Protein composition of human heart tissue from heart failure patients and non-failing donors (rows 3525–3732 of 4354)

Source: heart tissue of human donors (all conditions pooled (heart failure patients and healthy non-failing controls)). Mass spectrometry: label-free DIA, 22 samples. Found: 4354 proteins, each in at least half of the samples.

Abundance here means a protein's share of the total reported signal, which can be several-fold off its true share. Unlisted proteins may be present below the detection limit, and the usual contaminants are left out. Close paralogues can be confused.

gene,accession,description,amount (ppm),seen_in
PYCR2,Q96C36,Pyrroline-5-carboxylate reductase 2,5.3,22/22
GTPBP10,A4D1E9,GTP-binding protein 10,5.3,22/22
TAP1,Q03518,Antigen peptide transporter 1,5.3,22/22
SLC25A32,Q9H2D1,Solute carrier family 25 member 32,5.3,22/22
PLXNB2,O15031,Plexin-B2,5.3,22/22
RABEP1,Q15276,Rab GTPase-binding effector protein 1,5.2,22/22
UBE2E2,Q96LR5,Ubiquitin-conjugating enzyme E2 E2,5.2,18/22
ITPR1,Q14643,"Inositol 1,4,5-trisphosphate-gated calcium channel ITPR1",5.2,22/22
TIA1,P31483,Cytotoxic granule associated RNA binding protein TIA1,5.2,22/22
LRBA,P50851,Lipopolysaccharide-responsive and beige-like anchor protein,5.2,22/22
TNKS1BP1,Q9C0C2,182 kDa tankyrase-1-binding protein,5.2,22/22
RARRES2,Q99969,Retinoic acid receptor responder protein 2,5.2,22/22
ADCK1,Q86TW2,AarF domain-containing protein kinase 1,5.2,21/22
L3HYPDH,Q96EM0,Trans-3-hydroxy-L-proline dehydratase,5.2,22/22
TPD52L1,Q16890,Tumor protein D53,5.2,20/22
PDLIM4,P50479,PDZ and LIM domain protein 4,5.2,19/22
TBK1,Q9UHD2,Serine/threonine-protein kinase TBK1,5.2,22/22
RPA3,P35244,Replication protein A 14 kDa subunit,5.2,21/22
DYNLT3,P51808,Dynein light chain Tctex-type 3,5.2,22/22
HOMER2,Q9NSB8,Homer protein homolog 2,5.2,22/22
LIPA,P38571,Lysosomal acid lipase/cholesteryl ester hydrolase,5.2,19/22
CCDC22,O60826,Coiled-coil domain-containing protein 22,5.2,22/22
POLR2I,P36954,DNA-directed RNA polymerase II subunit RPB9,5.2,20/22
PYM1,Q9BRP8,Partner of Y14 and mago,5.2,22/22
SH3PXD2B,A1X283,SH3 and PX domain-containing protein 2B,5.2,21/22
INPPL1,O15357,"Phosphatidylinositol 3,4,5-trisphosphate 5-phosphatase 2",5.2,22/22
MPDU1,O75352,Mannose-P-dolichol utilization defect 1 protein,5.2,22/22
SIRT2,Q8IXJ6,NAD-dependent protein deacetylase sirtuin-2,5.2,22/22
SLC25A40,Q8TBP6,Mitochondrial glutathione transporter SLC25A40,5.2,22/22
GBA1,P04062,Lysosomal acid glucosylceramidase,5.1,19/22
ARHGEF17,Q96PE2,Rho guanine nucleotide exchange factor 17,5.1,22/22
PIP4K2B,P78356,Phosphatidylinositol 5-phosphate 4-kinase type-2 beta,5.1,22/22
GUCY1B1,Q02153,Guanylate cyclase soluble subunit beta-1,5.1,22/22
EMC4,Q5J8M3,ER membrane protein complex subunit 4,5.1,22/22
ABCC1,P33527,Multidrug resistance-associated protein 1,5.1,22/22
YTHDF3,Q7Z739,YTH domain-containing family protein 3,5.1,22/22
PIP4P2,Q8N4L2,"Type 2 phosphatidylinositol 4,5-bisphosphate 4-phosphatase",5.1,22/22
SDF2L1,Q9HCN8,Stromal cell-derived factor 2-like protein 1,5.1,21/22
PBXIP1,Q96AQ6,Pre-B-cell leukemia transcription factor-interacting protein 1,5.1,22/22
ATOX1,O00244,Copper transport protein ATOX1,5.1,22/22
WLS,Q5T9L3,Protein wntless homolog,5.1,22/22
SELENOF,O60613,Selenoprotein F,5.1,22/22
TRIM32,Q13049,E3 ubiquitin-protein ligase TRIM32,5.1,22/22
MCU,Q8NE86,"Calcium uniporter protein, mitochondrial",5.1,22/22
NUP205,Q92621,Nuclear pore complex protein Nup205,5.1,22/22
ATP13A1,Q9HD20,Endoplasmic reticulum transmembrane helix translocase,5.1,22/22
CYBB,P04839,NADPH oxidase 2,5.1,22/22
RNASE6,Q93091,Ribonuclease K6,5.1,22/22
MYL6B,P14649,Myosin light chain 6B,5.1,22/22
GNAI3,P08754,Guanine nucleotide-binding protein G(i) subunit alpha-3,5,22/22
VAT1L,Q9HCJ6,Synaptic vesicle membrane protein VAT-1 homolog-like,5,22/22
FOCAD,Q5VW36,Focadhesin,5,22/22
NDUFAF8,A1L188,NADH dehydrogenase [ubiquinone] 1 alpha subcomplex assembly factor 8,5,22/22
ANKH,Q9HCJ1,Mineralization regulator ANKH,5,22/22
DPYD,Q12882,Dihydropyrimidine dehydrogenase [NADP(+)],5,22/22
HABP4,Q5JVS0,Intracellular hyaluronan-binding protein 4,5,21/22
SLC25A44,Q96H78,Solute carrier family 25 member 44,5,22/22
DEGS1,O15121,Sphingolipid delta(4)-desaturase DES1,5,21/22
RETSAT,Q6NUM9,"All-trans-retinol 13,14-reductase",5,22/22
NRDC,O43847,Nardilysin,5,22/22
LYRM2,Q9NU23,LYR motif-containing protein 2,5,21/22
MACF1,Q9UPN3,"Microtubule-actin cross-linking factor 1, isoforms 1/2/3/4/5",5,22/22
ITGB4,P16144,Integrin beta-4,5,22/22
EIF2B2,P49770,Translation initiation factor eIF2B subunit beta,5,22/22
CSTF3,Q12996,Cleavage stimulation factor subunit 3,5,22/22
EFHD1,Q9BUP0,EF-hand domain-containing protein D1,5,22/22
CTNNBL1,Q8WYA6,Beta-catenin-like protein 1,5,22/22
Mgu,P10746,Uroporphyrinogen-III synthase,5,21/22
ELAC2,Q9BQ52,Zinc phosphodiesterase ELAC protein 2,5,22/22
RAB31,Q13636,Ras-related protein Rab-31,5,19/22
HS1BP3,Q53T59,HCLS1-binding protein 3,5,21/22
OAS3,Q9Y6K5,2'-5'-oligoadenylate synthase 3,5,22/22
PTK2,Q05397,Focal adhesion kinase 1,5,22/22
PROCR,Q9UNN8,Endothelial protein C receptor,5,22/22
MUL1,Q969V5,Mitochondrial ubiquitin ligase activator of NFKB 1,5,22/22
FMOD,Q06828,Fibromodulin,5,20/22
RNMT,O43148,mRNA cap guanine-N(7) methyltransferase,5,22/22
ABCD1,P33897,ATP-binding cassette sub-family D member 1,5,22/22
SRP68,Q9UHB9,Signal recognition particle subunit SRP68,5,22/22
MPRIP,Q6WCQ1,Myosin phosphatase Rho-interacting protein,5,17/22
PPP6R3,Q5H9R7,Serine/threonine-protein phosphatase 6 regulatory subunit 3,5,22/22
MMS19,Q96T76,MMS19 nucleotide excision repair protein homolog,5,22/22
NFIC,P08651,Nuclear factor 1 C-type,5,22/22
ABHD5,Q8WTS1,1-acylglycerol-3-phosphate O-acyltransferase ABHD5,5,22/22
SPRYD7,Q5W111,SPRY domain-containing protein 7,5,22/22
NTN1,O95631,Netrin-1,5,20/22
VPS33A,Q96AX1,Vacuolar protein sorting-associated protein 33A,5,22/22
Q6ZSR9,Q6ZSR9,Uncharacterized protein FLJ45252,4.9,22/22
SEH1L,Q96EE3,Nucleoporin SEH1,4.9,22/22
GBA2,Q9HCG7,Non-lysosomal glucosylceramidase,4.9,22/22
TMEM160,Q9NX00,Transmembrane protein 160,4.9,22/22
HECTD3,Q5T447,E3 ubiquitin-protein ligase HECTD3,4.9,22/22
CXCL14,O95715,C-X-C motif chemokine 14,4.9,19/22
CYBC1,Q9BQA9,Cytochrome b-245 chaperone 1,4.9,22/22
ASL,P04424,Argininosuccinate lyase,4.9,21/22
PRPSAP1,Q14558,Phosphoribosyl pyrophosphate synthase-associated protein 1,4.9,22/22
EIF4E2,O60573,Eukaryotic translation initiation factor 4E type 2,4.9,22/22
RBM20,Q5T481,RNA-binding protein 20,4.9,22/22
ARSA,P15289,Arylsulfatase A,4.9,22/22
PTP4A3,O75365,Protein tyrosine phosphatase type IVA 3,4.9,22/22
OGFR,Q9NZT2,Opioid growth factor receptor,4.9,21/22
ARFGAP2,Q8N6H7,ADP-ribosylation factor GTPase-activating protein 2,4.9,22/22
RAD21,O60216,Double-strand-break repair protein rad21 homolog,4.9,22/22
SSH3,Q8TE77,Protein phosphatase Slingshot homolog 3,4.9,20/22
VPS18,Q9P253,Vacuolar protein sorting-associated protein 18 homolog,4.9,22/22
SERPINA5,P05154,Plasma serine protease inhibitor,4.9,22/22
MVD,P53602,Diphosphomevalonate decarboxylase,4.9,22/22
CAMK2G,Q13555,Calcium/calmodulin-dependent protein kinase type II subunit gamma,4.8,22/22
RAB23,Q9ULC3,Ras-related protein Rab-23,4.8,21/22
CD5L,O43866,CD5 antigen-like,4.8,22/22
KIDINS220,Q9ULH0,Kinase D-interacting substrate of 220 kDa,4.8,22/22
NUBP2,Q9Y5Y2,Cytosolic Fe-S cluster assembly factor NUBP2,4.8,22/22
ERLEC1,Q96DZ1,Endoplasmic reticulum lectin 1,4.8,22/22
CERT1,Q9Y5P4,Ceramide transfer protein,4.8,20/22
RNF170,Q96K19,E3 ubiquitin-protein ligase RNF170,4.8,22/22
USP24,Q9UPU5,Ubiquitin carboxyl-terminal hydrolase 24,4.8,22/22
PLP1,P60201,Myelin proteolipid protein,4.8,21/22
ARFIP1,P53367,Arfaptin-1,4.8,21/22
ATRN,O75882,Attractin,4.8,22/22
GALT,P07902,Galactose-1-phosphate uridylyltransferase,4.8,22/22
MPV17L2,Q567V2,Mpv17-like protein 2,4.8,21/22
PLPP1,O14494,Phospholipid phosphatase 1,4.8,22/22
DPM3,Q9P2X0,Dolichol-phosphate mannosyltransferase subunit 3,4.8,22/22
PC,P11498,"Pyruvate carboxylase, mitochondrial",4.8,22/22
FCSK,Q8N0W3,L-fucose kinase,4.8,21/22
ENAH,Q8N8S7,Protein enabled homolog,4.8,22/22
WBP11,Q9Y2W2,WW domain-binding protein 11,4.8,20/22
EFR3A,Q14156,Protein EFR3 homolog A,4.8,20/22
ILKAP,Q9H0C8,Integrin-linked kinase-associated serine/threonine phosphatase 2C,4.8,22/22
XPO7,Q9UIA9,Exportin-7,4.8,22/22
GPR89A/GPR89B,B7ZAQ6,Golgi pH regulator A,4.8,22/22
C1orf198,Q9H425,Uncharacterized protein C1orf198,4.7,21/22
TWF1,Q12792,Twinfilin-1,4.7,22/22
POLR2H,P52434,"DNA-directed RNA polymerases I, II, and III subunit RPABC3",4.7,21/22
MTA2,O94776,Metastasis-associated protein MTA2,4.7,22/22
BUD31,P41223,Protein BUD31 homolog,4.7,22/22
LPCAT4,Q643R3,Lysophospholipid acyltransferase LPCAT4,4.7,22/22
EPB42,P16452,Protein 4.2,4.7,17/22
DNAJC5,Q9H3Z4,DnaJ homolog subfamily C member 5,4.7,22/22
FUBP3,Q96I24,Far upstream element-binding protein 3,4.7,22/22
RABGGTB,P53611,Geranylgeranyl transferase type-2 subunit beta,4.7,22/22
FKBP15,Q5T1M5,FK506-binding protein 15,4.7,22/22
FRY,Q5TBA9,Protein furry homolog,4.7,22/22
NCKIPSD,Q9NZQ3,NCK-interacting protein with SH3 domain,4.7,22/22
FERMT3,Q86UX7,Fermitin family homolog 3,4.7,22/22
NEU1,Q99519,Sialidase-1,4.7,20/22
IGKV1-16,P04430,Immunoglobulin kappa variable 1-16,4.7,18/22
CDC42BPB,Q9Y5S2,Serine/threonine-protein kinase MRCK beta,4.7,22/22
GOLIM4,O00461,Golgi integral membrane protein 4,4.7,21/22
NUB1,Q9Y5A7,NEDD8 ultimate buster 1,4.7,22/22
TPCN1,Q9ULQ1,Two pore channel protein 1,4.7,22/22
SRRM2,Q9UQ35,Serine/arginine repetitive matrix protein 2,4.7,22/22
SH3D19,Q5HYK7,SH3 domain-containing protein 19,4.7,20/22
PICK1,Q9NRD5,PRKCA-binding protein,4.7,22/22
MKRN2,Q9H000,E3 ubiquitin-protein ligase makorin-2,4.7,22/22
PCM1,Q15154,Pericentriolar material 1 protein,4.7,22/22
POLR2B,P30876,DNA-directed RNA polymerase II subunit RPB2,4.7,22/22
CLEC14A,Q86T13,C-type lectin domain family 14 member A,4.6,22/22
ARFGEF2,Q9Y6D5,Brefeldin A-inhibited guanine nucleotide-exchange protein 2,4.6,22/22
PGS1,Q32NB8,"CDP-diacylglycerol--glycerol-3-phosphate 3-phosphatidyltransferase, mitochondrial",4.6,22/22
COX16,Q9P0S2,"Cytochrome c oxidase assembly protein COX16 homolog, mitochondrial",4.6,21/22
PAQR9,Q6ZVX9,Membrane progestin receptor epsilon,4.6,22/22
SRPK2,P78362,SRSF protein kinase 2,4.6,21/22
ARMCX3,Q9UH62,Armadillo repeat-containing X-linked protein 3,4.6,22/22
WASHC2A/WASHC2C,Q641Q2,WASH complex subunit 2A,4.6,21/22
IGSF1,Q8N6C5,Immunoglobulin superfamily member 1,4.6,22/22
CFAP20,Q9Y6A4,Cilia- and flagella-associated protein 20,4.6,22/22
SCN7A,Q01118,Sodium channel protein type 7 subunit alpha,4.6,22/22
SKIC2,Q15477,Superkiller complex protein 2,4.6,22/22
SENP8,Q96LD8,Sentrin-specific protease 8,4.6,21/22
CYP51A1,Q16850,Lanosterol 14-alpha demethylase,4.6,21/22
FASTKD2,Q9NYY8,"FAST kinase domain-containing protein 2, mitochondrial",4.6,22/22
GSTM4,Q03013,Glutathione S-transferase Mu 4,4.6,21/22
RBCK1,Q9BYM8,RanBP-type and C3HC4-type zinc finger-containing protein 1,4.6,18/22
MTX3,Q5HYI7,Metaxin-3,4.6,20/22
FKBP7,Q9Y680,Peptidyl-prolyl cis-trans isomerase FKBP7,4.5,22/22
FUCA2,Q9BTY2,Plasma alpha-L-fucosidase,4.5,21/22
PCDH1,Q08174,Protocadherin-1,4.5,22/22
ALG12,Q9BV10,"Dol-P-Man:Man(7)GlcNAc(2)-PP-Dol alpha-1,6-mannosyltransferase",4.5,20/22
NGLY1,Q96IV0,Peptide-N(4)-(N-acetyl-beta-glucosaminyl)asparagine amidase,4.5,21/22
CDK5,Q00535,Cyclin-dependent kinase 5,4.5,22/22
GUCY1A1,Q02108,Guanylate cyclase soluble subunit alpha-1,4.5,22/22
PHKG2,P15735,"Phosphorylase b kinase gamma catalytic chain, liver/testis isoform",4.5,22/22
TYMP,P19971,Thymidine phosphorylase,4.5,21/22
PNKD,Q8N490,Probable thioesterase PNKD,4.5,22/22
VAMP5,O95183,Vesicle-associated membrane protein 5,4.5,20/22
SETD3,Q86TU7,Actin-histidine N-methyltransferase,4.5,22/22
EEF1E1,O43324,Eukaryotic translation elongation factor 1 epsilon-1,4.5,22/22
CHD4,Q14839,Chromodomain-helicase-DNA-binding protein 4,4.5,22/22
EXOC8,Q8IYI6,Exocyst complex component 8,4.5,22/22
TAP2,Q03519,Antigen peptide transporter 2,4.5,22/22
RRP12,Q5JTH9,RRP12-like protein,4.5,21/22
PSMD10,O75832,26S proteasome non-ATPase regulatory subunit 10,4.5,22/22
CCZ1B/CCZ1,P86790,Vacuolar fusion protein CCZ1 homolog B,4.5,22/22
BIN1,O00499,Myc box-dependent-interacting protein 1,4.5,22/22
ADPGK,Q9BRR6,ADP-dependent glucokinase,4.5,22/22
RFK,Q969G6,Riboflavin kinase,4.5,22/22
GLTP,Q9NZD2,Glycolipid transfer protein,4.5,22/22
MST1,P26927,Hepatocyte growth factor-like protein,4.4,21/22
IFIT5,Q13325,Interferon-induced protein with tetratricopeptide repeats 5,4.4,22/22
ATG9A,Q7Z3C6,Autophagy-related protein 9A,4.4,22/22
PBDC1,Q9BVG4,Protein PBDC1,4.4,22/22
TPR,P12270,Nucleoprotein TPR,4.4,22/22
PTTG1IP,P53801,Pituitary tumor-transforming gene 1 protein-interacting protein,4.4,22/22
ADAMTS5,Q9UNA0,A disintegrin and metalloproteinase with thrombospondin motifs 5,4.4,20/22
NFIB,O00712,Nuclear factor 1 B-type,4.4,20/22
DDHD2,O94830,Triacylglycerol hydrolase DDHD2,4.4,22/22
CRTAC1,Q9NQ79,Cartilage acidic protein 1,4.4,16/22